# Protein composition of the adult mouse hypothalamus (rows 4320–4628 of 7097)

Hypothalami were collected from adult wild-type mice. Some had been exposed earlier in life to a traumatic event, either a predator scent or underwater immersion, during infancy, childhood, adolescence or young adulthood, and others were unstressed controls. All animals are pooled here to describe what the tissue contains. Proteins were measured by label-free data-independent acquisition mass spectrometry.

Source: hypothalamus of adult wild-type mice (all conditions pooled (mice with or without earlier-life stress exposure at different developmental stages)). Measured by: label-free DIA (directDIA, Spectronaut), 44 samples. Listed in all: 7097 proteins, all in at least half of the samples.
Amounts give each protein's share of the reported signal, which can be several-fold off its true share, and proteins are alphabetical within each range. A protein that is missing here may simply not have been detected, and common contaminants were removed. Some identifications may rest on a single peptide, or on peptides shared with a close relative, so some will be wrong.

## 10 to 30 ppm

| gene | protein |
| --- | --- |
| 5031439G07Rik | RIKEN cDNA 5031439G07 gene |
| Abcg1 | ATP-binding cassette sub-family G member 1 |
| Abcg2 | Broad substrate specificity ATP-binding cassette transporter ABCG2 |
| Acot8 | Acyl-coenzyme A thioesterase 8 |
| Actl6a | Actin-like protein 6A |
| Adgrb2 | Adhesion G protein-coupled receptor B2 |
| Adgrl2 | Adhesion G protein-coupled receptor L2 |
| Adora1 | Adenosine receptor A1 |
| Aftph | Aftiphilin |
| Akt1 | RAC-alpha serine/threonine-protein kinase |
| Alg9 | Alpha-1,2-mannosyltransferase ALG9 |
| Ankh | Mineralization regulator ANKH |
| Ano10 | Anoctamin-10 |
| Antkmt | Adenine nucleotide translocase lysine N-methyltransferase |
| Arhgap39 | Rho GTPase-activating protein 39 |
| Arhgef18 | Rho guanine nucleotide exchange factor 18 |
| Arhgef6 | Rho guanine nucleotide exchange factor 6 |
| Aspscr1 | Tether containing UBX domain for GLUT4 |
| Atp2a3 | Sarcoplasmic/endoplasmic reticulum calcium ATPase 3 |
| Bbs9 | Protein PTHB1 |
| Bcas2 | Pre-mRNA-splicing factor SPF27 |
| Bclaf1 | Bcl-2-associated transcription factor 1 |
| Bmpr1a | Bone morphogenetic protein receptor type-1A |
| Bod1 | Biorientation of chromosomes in cell division protein 1 |
| Bri3bp | BRI3-binding protein |
| Bscl2 | Seipin |
| Bzw2 | eIF5-mimic protein 1 |
| C1d | Nuclear nucleic acid-binding protein C1D |
| Cacnb3 | Voltage-dependent L-type calcium channel subunit beta-3 |
| Cacng2 | Voltage-dependent calcium channel gamma-2 subunit |
| Caly | Neuron-specific vesicular protein calcyon |
| Camlg | Guided entry of tail-anchored proteins factor CAMLG |
| Cars2 | Probable cysteine--tRNA ligase, mitochondrial |
| Cbln2 | Cerebellin-2 |
| Ccdc124 | Coiled-coil domain-containing protein 124 |
| Ccdc28a | Coiled-coil domain containing 28A |
| Ccdc47 | PAT complex subunit CCDC47 |
| Ccdc51 | Mitochondrial potassium channel |
| Cd81 | CD81 antigen |
| Cdc123 | Translation initiation factor eIF2 assembly protein |
| Cdc26 | Anaphase-promoting complex subunit CDC26 |
| Cdh4 | Cadherin-4 |
| Cdk16 | Cyclin-dependent kinase 16 |
| Cdk5rap3 | CDK5 regulatory subunit-associated protein 3 |
| Cdk9 | Cyclin-dependent kinase 9 |
| Cfdp1 | Craniofacial development protein 1 |
| Cherp | Calcium homeostasis endoplasmic reticulum protein |
| Clcn3 | H(+)/Cl(-) exchange transporter 3 |
| Cnnm3 | Metal transporter CNNM3 |
| Cnot10 | CCR4-NOT transcription complex subunit 10 |
| Cntn6 | Contactin-6 |
| Cog3 | Conserved oligomeric Golgi complex subunit 3 |
| Coq10a | Coenzyme Q-binding protein COQ10 homolog B, mitochondrial |
| Cplx2 | Complexin-2 |
| Cpne3 | Copine-3 |
| Cpsf2 | Cleavage and polyadenylation specificity factor subunit 2 |
| Cspg4 | Chondroitin sulfate proteoglycan 4 |
| Ctdsp1 | Carboxy-terminal domain RNA polymerase II polypeptide A small phosphatase 1 |
| Cuta | Protein CutA |
| Cyb5d2 | Neuferricin |
| Cybc1 | Cytochrome b-245 chaperone 1 |
| D430041D05Rik | RIKEN cDNA D430041D05 gene |
| Dars2 | Aspartate--tRNA ligase, mitochondrial |
| Dbh | Dopamine beta-hydroxylase |
| Ddx3y | ATP-dependent RNA helicase DDX3Y |
| Ddx50 | ATP-dependent RNA helicase DDX50 |
| Decr2 | Peroxisomal 2,4-dienoyl-CoA reductase [(3E)-enoyl-CoA-producing] |
| Dennd4b | DENN domain-containing protein 4B |
| Dhcr24 | Delta(24)-sterol reductase |
| Dlgap2 | Disks large-associated protein 2 |
| Dmxl1 | DmX-like protein 1 |
| Dnajc10 | DnaJ homolog subfamily C member 10 |
| Dusp12 | Dual specificity protein phosphatase 12 |
| Dusp28 | Dual specificity phosphatase 28 |
| Dyrk1a | Dual specificity tyrosine-phosphorylation-regulated kinase 1A |
| Eif2b3 | Translation initiation factor eIF2B subunit gamma |
| Elac1 | Zinc phosphodiesterase ELAC protein 1 |
| Elfn1 | Protein ELFN1 |
| Enpp4 | Bis(5'-adenosyl)-triphosphatase enpp4 |
| Entpd1 | Ectonucleoside triphosphate diphosphohydrolase 1 |
| Epha5 | Ephrin type-A receptor 5 |
| Fam234a | Protein FAM234A |
| Fam3c | Protein FAM3C |
| Fam8a1 | Family with sequence similarity 8, member A1 |
| Fbxo4 | F-box only protein 4 |
| Fbxo6 | F-box only protein 6 |
| Fcsk | L-fucose kinase |
| Fgfr1 | Fibroblast growth factor receptor 1 |
| Fndc9 | Fibronectin type III domain-containing protein 9 |
| Foxred1 | FAD-dependent oxidoreductase domain-containing protein 1 |
| Frmd5 | FERM domain-containing protein 5 |
| Galc | Galactocerebrosidase |
| Gdap2 | Ganglioside-induced differentiation-associated protein 2 |
| Get1 | Guided entry of tail-anchored proteins factor 1 |
| Gigyf1 | GRB10-interacting GYF protein 1 |
| Git2 | GIT ArfGAP 2 |
| Gldc | Glycine dehydrogenase (decarboxylating), mitochondrial |
| Gnb1 | Guanine nucleotide-binding protein G(I)/G(S)/G(T) subunit beta-1 |
| Gne | Bifunctional UDP-N-acetylglucosamine 2-epimerase/N-acetylmannosamine kinase |
| Gnrh1 | Progonadoliberin-1 |
| Golga3 | Golgin subfamily A member 3 |
| Golga7 | Golgin subfamily A member 7 |
| Golgb1 | Golgin B1 |
| Golm2 | Protein GOLM2 |
| Gopc | Golgi-associated PDZ and coiled-coil motif-containing protein |
| Gpcpd1 | Glycerophosphocholine phosphodiesterase GPCPD1 |
| Gpn1 | GPN-loop GTPase 1 |
| Gpr151 | G-protein coupled receptor 151 protein |
| Gpt2 | Alanine aminotransferase 2 |
| Grin2b | Glutamate receptor ionotropic, NMDA 2B |
| Grk3 | G protein-coupled receptor kinase 3 |
| Gtf2b | Transcription initiation factor IIB |
| Gtpbp8 | GTP-binding protein 8 |
| H2-D1 | H-2 class I histocompatibility antigen, D-B alpha chain |
| Hecw2 | E3 ubiquitin-protein ligase HECW2 |
| Herc1 | HECT-type E3 ubiquitin transferase |
| Hykk | Hydroxylysine kinase |
| Il6st | Interleukin-6 receptor subunit beta |
| Ildr2 | Immunoglobulin-like domain-containing receptor 2 |
| Ilvbl | 2-hydroxyacyl-CoA lyase 2 |
| Insyn2a | Inhibitory synaptic factor 2A |
| Ipcef1 | Interactor protein for cytohesin exchange factors 1 |
| Itpr1 | Inositol 1,4,5-trisphosphate-gated calcium channel ITPR1 |
| Itsn2 | Intersectin-2 |
| Jakmip3 | Janus kinase and microtubule-interacting protein 3 |
| Jup | Junction plakoglobin |
| Kcmf1 | E3 ubiquitin-protein ligase KCMF1 |
| Kcne5 | Potassium voltage-gated channel subfamily E regulatory beta subunit 5 |
| Kiaa0319l | Dyslexia-associated protein KIAA0319-like protein |
| Klhl11 | Kelch-like protein 11 |
| Kptn | KICSTOR complex protein kaptin |
| Lactb2 | Endoribonuclease LACTB2 |
| Lamc1 | Laminin subunit gamma-1 |
| Lbr | Delta(14)-sterol reductase LBR |
| Lemd3 | Inner nuclear membrane protein Man1 |
| Lgals9 | Galectin-9 |
| Lhfpl4 | LHFPL tetraspan subfamily member 4 protein |
| Lmbrd2 | G-protein coupled receptor-associated protein LMBRD2 |
| Lmln | Leishmanolysin-like peptidase |
| Lrch2 | Leucine-rich repeat and calponin homology domain-containing protein 2 |
| Lrfn4 | Leucine-rich repeat and fibronectin type-III domain-containing protein 4 |
| Lrrtm2 | Leucine-rich repeat transmembrane neuronal protein 2 |
| Lyrm9 | LYR motif-containing protein 9 |
| Lyst | Lysosomal-trafficking regulator |
| Magi3 | Membrane-associated guanylate kinase, WW and PDZ domain-containing protein 3 |
| Man1b1 | Endoplasmic reticulum mannosyl-oligosaccharide 1,2-alpha-mannosidase |
| Map4k2 | Mitogen-activated protein kinase kinase kinase kinase 2 |
| Map6d1 | MAP6 domain-containing protein 1 |
| Mapk8ip1 | C-Jun-amino-terminal kinase-interacting protein 1 |
| Mdga1 | MAM domain-containing glycosylphosphatidylinositol anchor protein 1 |
| Mgrn1 | E3 ubiquitin-protein ligase MGRN1 |
| Miga1 | Mitoguardin 1 |
| Minpp1 | Multiple inositol polyphosphate phosphatase 1 |
| Mocs2 | Molybdopterin synthase catalytic subunit |
| Mpc2 | Mitochondrial pyruvate carrier 2 |
| Mprip | Myosin phosphatase Rho-interacting protein |
| Mrpl3 | Large ribosomal subunit protein uL3m |
| Mrpl43 | Large ribosomal subunit protein mL43 |
| Mrpl49 | Large ribosomal subunit protein mL49 |
| Mrpl53 | Large ribosomal subunit protein mL53 |
| Mrps18a | Large ribosomal subunit protein mL66 |
| Mrps21 | Small ribosomal subunit protein bS21m |
| Mrps27 | Small ribosomal subunit protein mS27 |
| Mrps35 | Small ribosomal subunit protein mS35 |
| Mrps5 | Small ribosomal subunit protein uS5m |
| Msmo1 | Methylsterol monooxygenase 1 |
| Mta1 | Metastasis-associated protein MTA1 |
| Mycbp | c-Myc-binding protein |
| Myo1b | Unconventional myosin-Ib |
| Nacad | NAC-alpha domain-containing protein 1 |
| Ncstn | Nicastrin |
| Nectin3 | Nectin-3 |
| Nelfb | Negative elongation factor B |
| Nfib | Nuclear factor 1 B-type |
| Nkiras1 | NF-kappa-B inhibitor-interacting Ras-like protein 1 |
| Nt5c1a | Cytosolic 5'-nucleotidase 1A |
| Ntrk3 | NT-3 growth factor receptor |
| Nup210 | Nuclear pore membrane glycoprotein 210 |
| Nup37 | Nucleoporin Nup37 |
| Ocln | Occludin |
| Pag1 | Phosphoprotein associated with glycosphingolipid-enriched microdomains 1 |
| Panx2 | Pannexin-2 |
| Pars2 | Probable proline--tRNA ligase, mitochondrial |
| Pcdh19 | Protocadherin-19 |
| Pcdhac2 | Protocadherin alpha C2 |
| Pcmtd1 | Protein-L-isoaspartate O-methyltransferase domain-containing protein 1 |
| Pdcd4 | Programmed cell death protein 4 |
| Pde4a | 3',5'-cyclic-AMP phosphodiesterase 4A |
| Pdlim4 | PDZ and LIM domain protein 4 |
| Pdp1 | [Pyruvate dehydrogenase [acetyl-transferring]]-phosphatase 1, mitochondrial |
| Pex11b | Peroxisomal membrane protein 11B |
| Pikfyve | 1-phosphatidylinositol 3-phosphate 5-kinase |
| Pla2g7 | Platelet-activating factor acetylhydrolase |
| Plaat3 | Phospholipase A and acyltransferase 3 |
| Plcxd2 | PI-PLC X domain-containing protein 2 |
| Plrg1 | Pleiotropic regulator 1 |
| Pofut1 | GDP-fucose protein O-fucosyltransferase 1 |
| Polr2a | DNA-directed RNA polymerase II subunit RPB1 |
| Ppil3 | Peptidyl-prolyl cis-trans isomerase-like 3 |
| Ppm1l | Protein phosphatase 1L |
| Ppox | Protoporphyrinogen oxidase |
| Ppp1r11 | E3 ubiquitin-protein ligase PPP1R11 |
| Ppp1r1a | Protein phosphatase 1 regulatory subunit 1A |
| Ppp2r2c | Serine/threonine-protein phosphatase 2A 55 kDa regulatory subunit B gamma isoform |
| Ppp4r2 | Serine/threonine-protein phosphatase 4 regulatory subunit 2 |
| Ppp6r1 | Serine/threonine-protein phosphatase 6 regulatory subunit 1 |
| Praf2 | PRA1 family protein 2 |
| Prkag1 | 5'-AMP-activated protein kinase subunit gamma-1 |
| Prkci | Protein kinase C iota type |
| Prkcz | Protein kinase C zeta type |
| Prpf3 | U4/U6 small nuclear ribonucleoprotein Prp3 |
| Prpf38a | Pre-mRNA-splicing factor 38A |
| Psmg2 | Proteasome assembly chaperone 2 |
| Ptp4a1 | Protein tyrosine phosphatase type IVA 1 |
| Ptrhd1 | Putative peptidyl-tRNA hydrolase PTRHD1 |
| Q9CYI0 | Protein Njmu-R1 |
| Q9D9H8 | Mitochondrial protein C2orf69 homolog |
| Qrich1 | Transcriptional regulator QRICH1 |
| Rab36 | Ras-related protein Rab-36 |
| Rabl3 | Rab-like protein 3 |
| Rad21 | Double-strand-break repair protein rad21 homolog |
| Ranbp6 | Ran-binding protein 6 |
| Rbm24/Rbm38 | RNA-binding protein 24 |
| Rbm25 | RNA-binding protein 25 |
| Rgma | Repulsive guidance molecule A |
| Rgs17 | Regulator of G-protein signaling 17 |
| Rims2 | Regulating synaptic membrane exocytosis protein 2 |
| Ripor1 | Rho family-interacting cell polarization regulator 1 |
| Rlbp1 | Retinaldehyde-binding protein 1 |
| Rnf123 | E3 ubiquitin-protein ligase RNF123 |
| Rnf31 | E3 ubiquitin-protein ligase RNF31 |
| Robo1 | Roundabout guidance receptor 1 |
| Rpl27 | Large ribosomal subunit protein eL27 |
| Rras2 | Ras-related protein R-Ras2 |
| Rrm2b | Ribonucleoside-diphosphate reductase subunit M2 B |
| Rwdd4 | RWD domain-containing protein 4 |
| Samd14 | Sterile alpha motif domain-containing protein 14 |
| Sat2 | Thialysine N-epsilon-acetyltransferase |
| Scrg1 | Scrapie-responsive protein 1 |
| Sdf4 | 45 kDa calcium-binding protein |
| Sdhaf4 | Succinate dehydrogenase assembly factor 4, mitochondrial |
| Sdk2 | Protein sidekick-2 |
| Sec24a | Protein transport protein Sec24A |
| Sema4f | Semaphorin-4F |
| Serpinb1b | Leukocyte elastase inhibitor B |
| Sf3a2 | Splicing factor 3A subunit 2 |
| Sgpp1 | Sphingosine-1-phosphate phosphatase 1 |
| Shank1 | SH3 and multiple ankyrin repeat domains protein 1 |
| Slc20a1 | Sodium-dependent phosphate transporter 1 |
| Slc25a15 | Mitochondrial ornithine transporter 1 |
| Slc25a44 | Solute carrier family 25 member 44 |
| Slc33a1 | Acetyl-coenzyme A transporter 1 |
| Slc43a2 | Large neutral amino acids transporter small subunit 4 |
| Smarca5 | SWI/SNF-related matrix-associated actin-dependent regulator of chromatin subfamily A member 5 |
| Smarcal1 | SWI/SNF-related matrix-associated actin-dependent regulator of chromatin subfamily A-like protein 1 |
| Smarce1 | SWI/SNF-related matrix-associated actin-dependent regulator of chromatin subfamily E member 1 |
| Snrk | SNF-related serine/threonine-protein kinase |
| Snw1 | SNW domain-containing protein 1 |
| Son | Son DNA binding protein |
| Ssrp1 | FACT complex subunit SSRP1 |
| Stambp | STAM-binding protein |
| Stard5 | StAR-related lipid transfer protein 5 |
| Strbp | Spermatid perinuclear RNA-binding protein |
| Stx18 | Syntaxin-18 |
| Stx4 | Syntaxin-4 |
| Supt6h | Transcription elongation factor SPT6 |
| Suz12 | Polycomb protein Suz12 |
| Swi5 | DNA repair protein SWI5 homolog |
| Syt13 | Synaptotagmin-13 |
| Tab1 | TGF-beta-activated kinase 1 and MAP3K7-binding protein 1 |
| Tars2 | Threonine--tRNA ligase, mitochondrial |
| Tbc1d22a | TBC1 domain family member 22A |
| Tbl1x | F-box-like/WD repeat-containing protein TBL1X |
| Tcaf1 | TRPM8 channel-associated factor 1 |
| Tecpr2 | Tectonin beta-propeller repeat containing 2 |
| Tesc | Calcineurin B homologous protein 3 |
| Tgs1 | Trimethylguanosine synthase |
| Thsd7a | Thrombospondin type-1 domain-containing protein 7A |
| Tmem63c | Osmosensitive cation channel TMEM63C |
| Tmem9 | Proton-transporting V-type ATPase complex assembly regulator TMEM9 |
| Tnc | Tenascin |
| Trappc10 | Trafficking protein particle complex subunit 10 |
| Triqk | Triple QxxK/R motif-containing protein |
| Ttbk1 | Tau-tubulin kinase 1 |
| Ttc27 | Tetratricopeptide repeat protein 27 |
| Tub | Tubby protein |
| Txlna | Alpha-taxilin |
| Txnl4a | Thioredoxin-like protein 4A |
| Ubap2 | Ubiquitin-associated protein 2 |
| Ube2z | Ubiquitin-conjugating enzyme E2 Z |
| Ubl3 | Ubiquitin-like protein 3 |
| Ubr3 | E3 ubiquitin-protein ligase UBR3 |
| Ubtd2 | Ubiquitin domain-containing protein 2 |
| Ugt8 | 2-hydroxyacylsphingosine 1-beta-galactosyltransferase |
| Uqcc4 | Ubiquinol-cytochrome c reductase complex assembly factor 4 |
| Usp29 | Ubiquitin carboxyl-terminal hydrolase 29 |
| Usp30 | Ubiquitin carboxyl-terminal hydrolase 30 |
| Utrn | Utrophin |
| Wasf2 | Actin-binding protein WASF2 |
| Wdr12 | Ribosome biogenesis protein WDR12 |
| Wdr17 | WD repeat domain 17 |
| Wdsub1 | WD repeat, SAM and U-box domain-containing protein 1 |
| Yipf4 | Protein YIPF4 |
| Ypel5 | Protein yippee-like 5 |
| Yrdc | Threonylcarbamoyl-AMP synthase |
| Zbtb20 | Zinc finger and BTB domain-containing protein 20 |
| Zc3hc1 | Zinc finger C3HC-type protein 1 |
| Zfp92 | Zinc finger protein 92 |
| Znf638 | Zinc finger protein 638 |